# Trypanosoma cruzi Kinesin, putative (Tc00.1047053511293.50)

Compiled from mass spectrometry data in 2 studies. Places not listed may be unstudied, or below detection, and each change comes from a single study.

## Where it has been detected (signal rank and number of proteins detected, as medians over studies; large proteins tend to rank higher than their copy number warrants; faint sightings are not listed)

  cultured cells — no. 940 of 3200 (1 study)
  cultured cells (Trypanosoma cruzi with Rattus norvegicus) — no. 1000 of 3100 (1 study)
  amastigotes — no. 1300 of 4700 (1 study)
  epimastigotes — no. 2400 of 7500 (1 study)
  trypomastigotes — no. 1800 of 3400 (1 study)

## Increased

  amastigote vs epimastigote stage — Trypanosoma cruzi CL Brener parasites — 2× (n=8)

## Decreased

  metacyclic trypomastigotes vs epimastigotes — Trypanosoma cruzi Sylvio X10 metacyclic trypomastigotes purified from culture vs Trypanosoma cruzi Sylvio X10 epimastigotes from axenic culture — 2.6× (n=4)
  cell-derived trypomastigotes vs epimastigotes — Trypanosoma cruzi Sylvio X10 cell culture-derived trypomastigotes from infected H9-C2 cardiomyocyte cultures vs Trypanosoma cruzi Sylvio X10 epimastigotes from axenic culture — 1.3× (n=4)